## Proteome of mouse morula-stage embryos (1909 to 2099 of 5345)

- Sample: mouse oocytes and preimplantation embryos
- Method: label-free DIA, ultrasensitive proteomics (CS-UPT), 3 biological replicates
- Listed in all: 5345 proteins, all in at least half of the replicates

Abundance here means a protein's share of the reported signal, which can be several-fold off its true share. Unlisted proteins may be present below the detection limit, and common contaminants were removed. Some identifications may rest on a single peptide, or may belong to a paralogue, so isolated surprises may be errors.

- Psmb3 (Proteasome subunit beta type-3) [Q9R1P1] | 64 ppm
- Gatad2b (Transcriptional repressor p66-beta) [Q8VHR5] | 64 ppm
- Apmap (Adipocyte plasma membrane-associated protein) [Q9D7N9] | 64 ppm
- Septin2 (Septin-2) [P42208] | 64 ppm
- Hint2 (Adenosine 5'-monophosphoramidase HINT2) [Q9D0S9] | 63 ppm
- Chd4 (Chromodomain-helicase-DNA-binding protein 4) [Q6PDQ2] | 63 ppm
- Ipo9 (Importin-9) [Q91YE6] | 63 ppm
- Cnot11 (CCR4-NOT transcription complex subunit 11) [Q9CWN7] | 63 ppm
- Sars2 (Serine--tRNA ligase, mitochondrial) [Q9JJL8] | 63 ppm
- Slc25a22 (Mitochondrial glutamate carrier 1) [Q9D6M3] | 63 ppm
- Cdc20 (Cell division cycle protein 20 homolog) [Q9JJ66] | 63 ppm
- Xrcc1 (DNA repair protein XRCC1) [Q60596] | 63 ppm
- Mtfr2 (Mitochondrial fission regulator 2) [Q8VED8] | 63 ppm
- Prdm16 (Histone-lysine N-methyltransferase PRDM16) [A2A935] | 63 ppm
- Tut1 (Speckle targeted PIP5K1A-regulated poly(A) polymerase) [Q8R3F9] | 63 ppm
- Fam114a2 (Protein FAM114A2) [Q8VE88] | 63 ppm
- Cep55 (Centrosomal protein of 55 kDa) [Q8BT07] | 63 ppm
- Gabpb2 (GA-binding protein subunit beta-2) [P81069] | 63 ppm
- Rbm39 (RNA-binding protein 39) [Q8VH51] | 63 ppm
- Atad3a (ATPase family AAA domain-containing protein 3A) [Q925I1] | 63 ppm
- Nhlrc2 (NHL repeat-containing protein 2) [Q8BZW8] | 63 ppm
- Vamp8 (Vesicle-associated membrane protein 8) [O70404] | 63 ppm
- Lztfl1 (Leucine zipper transcription factor-like protein 1) [Q9JHQ5] | 63 ppm
- Vps45 (Vacuolar protein sorting-associated protein 45) [P97390] | 62 ppm
- Btf3 (Transcription factor BTF3) [Q64152] | 62 ppm
- Ubxn7 (UBX domain-containing protein 7) [Q6P5G6] | 62 ppm
- Ilf2 (Interleukin enhancer-binding factor 2) [Q9CXY6] | 62 ppm
- Rpap3 (RNA polymerase II-associated protein 3) [Q9D706] | 62 ppm
- Lsm5 (U6 snRNA-associated Sm-like protein LSm5) [P62322] | 62 ppm
- Pwp1 (Periodic tryptophan protein 1 homolog) [Q99LL5] | 62 ppm
- Tjp1 (Tight junction protein 1) [P39447] | 62 ppm
- Plp2 (Proteolipid protein 2) [Q9R1Q7] | 62 ppm
- Shcbp1 (SHC SH2 domain-binding protein 1) [Q9Z179] | 62 ppm
- Snu13 (NHP2-like protein 1) [Q9D0T1] | 62 ppm
- Rab22a (Ras-related protein Rab-22A) [P35285] | 62 ppm
- Naa30 (N-alpha-acetyltransferase 30) [Q8CES0] | 62 ppm
- Mta3 (Metastasis-associated protein MTA3) [Q924K8] | 62 ppm
- Lamp2 (Lysosome-associated membrane glycoprotein 2) [P17047] | 62 ppm
- Flii (Protein flightless-1 homolog) [Q9JJ28] | 62 ppm
- Ntmt1 (N-terminal Xaa-Pro-Lys N-methyltransferase 1) [Q8R2U4] | 62 ppm
- Mrpl21 (Large ribosomal subunit protein bL21m) [Q9D1N9] | 62 ppm
- Llgl2 (LLGL scribble cell polarity complex component 2) [Q3TJ91] | 62 ppm
- Eif2ak4 (eIF-2-alpha kinase GCN2) [Q9QZ05] | 62 ppm
- Rbm28 (RNA-binding protein 28) [Q8CGC6] | 62 ppm
- Tfb1m (Dimethyladenosine transferase 1, mitochondrial) [Q8JZM0] | 62 ppm
- Ndufa8 (NADH dehydrogenase [ubiquinone] 1 alpha subcomplex subunit 8) [Q9DCJ5] | 62 ppm
- Cog1 (Conserved oligomeric Golgi complex subunit 1) [Q9Z160] | 62 ppm
- Micu2 (Calcium uptake protein 2, mitochondrial) [Q8CD10] | 62 ppm
- Hdhd5 (Haloacid dehalogenase-like hydrolase domain-containing 5) [Q91WM2] | 62 ppm
- Ebna1bp2 (Probable rRNA-processing protein EBP2) [Q9D903] | 61 ppm
- Uggt1 (UDP-glucose:glycoprotein glucosyltransferase 1) [Q6P5E4] | 61 ppm
- Chchd2 (Coiled-coil-helix-coiled-coil-helix domain-containing protein 2) [Q9D1L0] | 61 ppm
- Tpx2 (Targeting protein for Xklp2) [A2APB8] | 61 ppm
- Arpp19 (cAMP-regulated phosphoprotein 19) [P56212] | 61 ppm
- Kif14 (Kinesin-like protein KIF14) [L0N7N1] | 61 ppm
- Macroh2a1 (Core histone macro-H2A.1) [Q9QZQ8] | 61 ppm
- Sephs2 (Selenide, water dikinase 2) [P97364] | 61 ppm
- Ccdc117 (Coiled-coil domain-containing protein 117) [Q6PB51] | 61 ppm
- Nek3 (Serine/threonine-protein kinase Nek3) [Q9R0A5] | 61 ppm
- Atp2c1 (Calcium-transporting ATPase type 2C member 1) [Q80XR2] | 61 ppm
- Cbx1 (Chromobox protein homolog 1) [P83917] | 61 ppm
- Mpc2 (Mitochondrial pyruvate carrier 2) [Q9D023] | 61 ppm
- Spag1 (Sperm-associated antigen 1) [Q80ZX8] | 61 ppm
- Pfdn6 (Prefoldin subunit 6) [Q03958] | 61 ppm
- Bdh1 (D-beta-hydroxybutyrate dehydrogenase, mitochondrial) [Q80XN0] | 61 ppm
- Gnb2 (Guanine nucleotide-binding protein G(I)/G(S)/G(T) subunit beta-2) [P62880] | 61 ppm
- Mtpap (Poly(A) RNA polymerase, mitochondrial) [Q9D0D3] | 61 ppm
- Zmiz1 (Zinc finger MIZ domain-containing protein 1) [Q6P1E1] | 61 ppm
- Rasa2 (Ras GTPase-activating protein 2) [P58069] | 60 ppm
- Parp4 (Protein mono-ADP-ribosyltransferase PARP4) [E9PYK3] | 60 ppm
- Pex5 (Peroxisomal targeting signal 1 receptor) [O09012] | 60 ppm
- Fen1 (Flap endonuclease 1) [P39749] | 60 ppm
- Rac3 (Ras-related C3 botulinum toxin substrate 3) [P60764] | 60 ppm
- Crip2 (Cysteine-rich protein 2) [Q9DCT8] | 60 ppm
- Yipf4 (Protein YIPF4) [Q8C407] | 60 ppm
- Vma21 (Vacuolar ATPase assembly integral membrane protein Vma21) [Q78T54] | 60 ppm
- Hgh1 (Protein HGH1 homolog) [Q8C3I8] | 60 ppm
- Lsm14b (Protein LSM14 homolog B) [Q8CGC4] | 60 ppm
- Gtf2f2 (General transcription factor IIF subunit 2) [Q8R0A0] | 60 ppm
- Dhx30 (ATP-dependent RNA helicase DHX30) [Q99PU8] | 60 ppm
- Slx9 (Ribosome biogenesis protein SLX9 homolog) [P58468] | 60 ppm
- Ddx24 (ATP-dependent RNA helicase DDX24) [Q9ESV0] | 60 ppm
- Acsf2 (Medium-chain acyl-CoA ligase ACSF2, mitochondrial) [Q8VCW8] | 60 ppm
- Nol11 (Nucleolar protein 11) [Q8BJW5] | 60 ppm
- Stt3b (Dolichyl-diphosphooligosaccharide--protein glycosyltransferase subunit STT3B) [Q3TDQ1] | 60 ppm
- Anapc7 (Anaphase-promoting complex subunit 7) [Q9WVM3] | 60 ppm
- Ubr3 (E3 ubiquitin-protein ligase UBR3) [Q5U430] | 60 ppm
- Nob1 (RNA-binding protein NOB1) [Q8BW10] | 60 ppm
- Arpc1a (Actin-related protein 2/3 complex subunit 1A) [Q9R0Q6] | 59 ppm
- Atg9a (Autophagy-related protein 9A) [Q68FE2] | 59 ppm
- Pin4 (Peptidyl-prolyl cis-trans isomerase NIMA-interacting 4) [Q9CWW6] | 59 ppm
- Srcin1 (SRC kinase signaling inhibitor 1) [Q9QWI6] | 59 ppm
- Acbd3 (Golgi resident protein GCP60) [Q8BMP6] | 59 ppm
- Pes1 (Pescadillo homolog) [Q9EQ61] | 59 ppm
- Flnc (Filamin-C) [Q8VHX6] | 59 ppm
- Nol9 (Polynucleotide 5'-hydroxyl-kinase NOL9) [Q3TZX8] | 59 ppm
- Rrp15 (RRP15-like protein) [Q9CYX7] | 59 ppm
- Ndufb10 (NADH dehydrogenase [ubiquinone] 1 beta subcomplex subunit 10) [Q9DCS9] | 59 ppm
- Tonsl (Tonsoku-like protein) [Q6NZL6] | 59 ppm
- Fam50a (Protein FAM50A) [Q9WV03] | 59 ppm
- Rif1 (Telomere-associated protein RIF1) [Q6PR54] | 59 ppm
- Pdcd2 (Programmed cell death protein 2) [P46718] | 59 ppm
- Ttyh3 (Protein tweety homolog 3) [Q6P5F7] | 59 ppm
- Ubqln1 (Ubiquilin-1) [Q8R317] | 59 ppm
- Eif2b2 (Translation initiation factor eIF2B subunit beta) [Q99LD9] | 59 ppm
- Pex26 (Peroxisome assembly protein 26) [Q8BGI5] | 59 ppm
- Arhgef7 (Rho guanine nucleotide exchange factor 7) [Q9ES28] | 59 ppm
- Ltv1 (Protein LTV1 homolog) [Q6NSQ7] | 59 ppm
- Gga3 (ADP-ribosylation factor-binding protein GGA3) [Q8BMI3] | 59 ppm
- Ndufa7 (NADH dehydrogenase [ubiquinone] 1 alpha subcomplex subunit 7) [Q9Z1P6] | 59 ppm
- Mindy3 (Ubiquitin carboxyl-terminal hydrolase MINDY-3) [Q9CV28] | 59 ppm
- Mgat4a (Alpha-1,3-mannosyl-glycoprotein 4-beta-N-acetylglucosaminyltransferase A) [Q812G0] | 59 ppm
- Blmh (Bleomycin hydrolase) [Q8R016] | 59 ppm
- Ddx47 (Probable ATP-dependent RNA helicase DDX47) [Q9CWX9] | 59 ppm
- Fam107b (Protein FAM107B) [Q3TGF2] | 59 ppm
- Cmtr1 (Cap-specific mRNA (nucleoside-2'-O-)-methyltransferase 1) [Q9DBC3] | 59 ppm
- Mcts1 (Malignant T-cell-amplified sequence 1) [Q9DB27] | 59 ppm
- Fcho2 (F-BAR domain only protein 2) [Q3UQN2] | 59 ppm
- Stxbp2 (Syntaxin-binding protein 2) [Q64324] | 58 ppm
- Zc3hav1 (Zinc finger CCCH-type antiviral protein 1) [Q3UPF5] | 58 ppm
- Diablo (Diablo IAP-binding mitochondrial protein) [Q9JIQ3] | 58 ppm
- Galnt12 (Polypeptide N-acetylgalactosaminyltransferase 12) [Q8BGT9] | 58 ppm
- Akap4 (A-kinase anchor protein 4) [Q60662] | 58 ppm
- Arvcf (Splicing regulator ARVCF) [P98203] | 58 ppm
- Slc7a6os (Probable RNA polymerase II nuclear localization protein SLC7A6OS) [Q7TPE5] | 58 ppm
- Txlna (Alpha-taxilin) [Q6PAM1] | 58 ppm
- Gls (Glutaminase kidney isoform, mitochondrial) [D3Z7P3] | 58 ppm
- Fscn1 (Fascin) [Q61553] | 58 ppm
- Ilf3 (Interleukin enhancer-binding factor 3) [Q9Z1X4] | 58 ppm
- Dnajc2 (DnaJ homolog subfamily C member 2) [P54103] | 58 ppm
- Irgq (Immunity-related GTPase family Q protein) [Q8VIM9] | 58 ppm
- Unc45a (Protein unc-45 homolog A) [Q99KD5] | 58 ppm
- Polr2h (DNA-directed RNA polymerases I, II, and III subunit RPABC3) [Q923G2] | 58 ppm
- Oaz3 (Ornithine decarboxylase antizyme 3) [Q9R109] | 58 ppm
- Hddc2 (5'-deoxynucleotidase HDDC2) [Q3SXD3] | 58 ppm
- Sccpdh (Saccharopine dehydrogenase-like oxidoreductase) [Q8R127] | 58 ppm
- Limk2 (LIM domain kinase 2) [O54785] | 58 ppm
- Snap23 (Synaptosomal-associated protein 23) [O09044] | 58 ppm
- Cks2 (Cyclin-dependent kinases regulatory subunit 2) [P56390] | 58 ppm
- Trappc13 (Trafficking protein particle complex subunit 13) [Q3TIR1] | 58 ppm
- Abraxas2 (BRISC complex subunit Abraxas 2) [Q3TCJ1] | 58 ppm
- Cnot2 (CCR4-NOT transcription complex subunit 2) [Q8C5L3] | 58 ppm
- Arhgef16 (Rho guanine nucleotide exchange factor 16) [Q3U5C8] | 58 ppm
- Nubpl (Iron-sulfur cluster transfer protein NUBPL) [Q9CWD8] | 58 ppm
- Stambp (STAM-binding protein) [Q9CQ26] | 58 ppm
- Rrs1 (Ribosome biogenesis regulatory protein homolog) [Q9CYH6] | 58 ppm
- Smchd1 (Structural maintenance of chromosomes flexible hinge domain-containing protein 1) [Q6P5D8] | 58 ppm
- Qtrt1 (Queuine tRNA-ribosyltransferase catalytic subunit 1) [Q9JMA2] | 57 ppm
- Tra2a (Transformer-2 protein homolog alpha) [Q6PFR5] | 57 ppm
- Ybx2 (Y-box-binding protein 2) [Q9Z2C8] | 57 ppm
- Ppp2cb (Serine/threonine-protein phosphatase 2A catalytic subunit beta isoform) [P62715] | 57 ppm
- Mrpl43 (Large ribosomal subunit protein mL43) [Q99N89] | 57 ppm
- Arrdc1 (Arrestin domain-containing protein 1) [Q99KN1] | 57 ppm
- Lsr (Lipolysis-stimulated lipoprotein receptor) [Q99KG5] | 57 ppm
- Pcyt2 (Ethanolamine-phosphate cytidylyltransferase) [Q922E4] | 57 ppm
- Mycbp (c-Myc-binding protein) [Q9EQS3] | 57 ppm
- Nit2 (Omega-amidase NIT2) [Q9JHW2] | 57 ppm
- Polr1f (DNA-directed RNA polymerase I subunit RPA43) [Q78WZ7] | 57 ppm
- Llgl1 (Lethal(2) giant larvae protein homolog 1) [Q80Y17] | 57 ppm
- Pi4k2a (Phosphatidylinositol 4-kinase type 2-alpha) [Q2TBE6] | 57 ppm
- Rer1 (Protein RER1) [Q9CQU3] | 57 ppm
- Vwa8 (von Willebrand factor A domain-containing protein 8) [Q8CC88] | 57 ppm
- Sgpp1 (Sphingosine-1-phosphate phosphatase 1) [Q9JI99] | 57 ppm
- Ttl (Tubulin--tyrosine ligase) [P38585] | 57 ppm
- Apip (Methylthioribulose-1-phosphate dehydratase) [Q9WVQ5] | 57 ppm
- Uqcr10 (Cytochrome b-c1 complex subunit 9) [Q8R1I1] | 57 ppm
- Maip1 (m-AAA protease-interacting protein 1, mitochondrial) [Q8BHE8] | 57 ppm
- Dhcr7 (7-dehydrocholesterol reductase) [O88455] | 57 ppm
- Kcmf1 (E3 ubiquitin-protein ligase KCMF1) [Q80UY2] | 57 ppm
- Scaf4 (SR-related and CTD-associated factor 4) [Q7TSH6] | 57 ppm
- Vps11 (Vacuolar protein sorting-associated protein 11 homolog) [Q91W86] | 57 ppm
- Itgb1 (Integrin beta-1) [P09055] | 57 ppm
- Fam32a (Protein FAM32A) [Q9CR80] | 57 ppm
- Atg3 (Ubiquitin-like-conjugating enzyme ATG3) [Q9CPX6] | 57 ppm
- Serf2 (Small EDRK-rich factor 2) [P84102] | 57 ppm
- Opa3 (Optic atrophy 3 protein homolog) [Q505D7] | 56 ppm
- Spcs2 (Signal peptidase complex subunit 2) [Q9CYN2] | 56 ppm
- Iap (IgE-binding protein) [P03975] | 56 ppm
- Usp46 (Ubiquitin carboxyl-terminal hydrolase 46) [P62069] | 56 ppm
- Ppm1f (Protein phosphatase 1F) [Q8CGA0] | 56 ppm
- Gtf2f1 (General transcription factor IIF subunit 1) [Q3THK3] | 56 ppm
- Exosc5 (Exosome complex component RRP46) [Q9CRA8] | 56 ppm
- Gnb4 (Guanine nucleotide-binding protein subunit beta-4) [P29387] | 56 ppm
- Sltm (SAFB-like transcription modulator) [Q8CH25] | 56 ppm
- Hras (GTPase HRas) [Q61411] | 56 ppm
- Yipf3 (Protein YIPF3) [Q3UDR8] | 56 ppm
- Reep5 (Receptor expression-enhancing protein 5) [Q60870] | 56 ppm
- Pttg1 (Securin) [Q9CQJ7] | 56 ppm
- Rfc3 (Replication factor C subunit 3) [Q8R323] | 56 ppm
- Kdm6a (Lysine-specific demethylase 6A) [O70546] | 56 ppm
- Snx16 (Sorting nexin-16) [Q8C080] | 56 ppm